# Metabolic enzyme levels in c-Myc-transformed versus immortalized human TIG-3 fibroblasts (targeted MRM)

TIG-3 human fibroblasts were first immortalized with hTERT and the SV40 T antigens, then transformed by overexpressing the c-Myc oncogene. c-Myc is a transcription factor that drives many genes of growth and metabolism. The transformed cells were compared with the immortalized, untransformed line, and metabolic enzymes were measured by targeted MRM against heavy-labelled recombinant protein standards.

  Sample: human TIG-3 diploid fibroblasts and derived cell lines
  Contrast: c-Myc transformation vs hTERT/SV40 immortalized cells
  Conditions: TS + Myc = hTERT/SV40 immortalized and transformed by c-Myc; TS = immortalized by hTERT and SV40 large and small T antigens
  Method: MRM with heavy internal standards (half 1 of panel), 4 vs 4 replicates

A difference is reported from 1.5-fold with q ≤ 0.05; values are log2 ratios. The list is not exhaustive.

Of 22 proteins tested, 1 was higher and 2 lower in “TS + Myc” than in “TS”.

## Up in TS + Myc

| symbol | accession | protein | log2 ratio | replicates agreeing |
| --- | --- | --- | --- | --- |
| IDH3B | O43837 | Isocitrate dehydrogenase [NAD] subunit beta, mitochondrial | +0.8 | 4/4 |

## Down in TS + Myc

| gene | accession | protein name | log2 ratio | replicates agreeing |
| --- | --- | --- | --- | --- |
| SGMS1 | Q86VZ5 | Phosphatidylcholine:ceramide cholinephosphotransferase 1 | -1.0 | 4/4 |
| ACOT7 | O00154 | Cytosolic acyl coenzyme A thioester hydrolase | -0.8 | 4/4 |

The NAD-dependent isocitrate dehydrogenase subunit IDH3B of the TCA cycle is higher in the Myc-transformed cells. Sphingomyelin synthase SGMS1 and the cytosolic acyl-CoA thioesterase ACOT7 are lower. Only a limited panel of metabolic enzymes was quantified.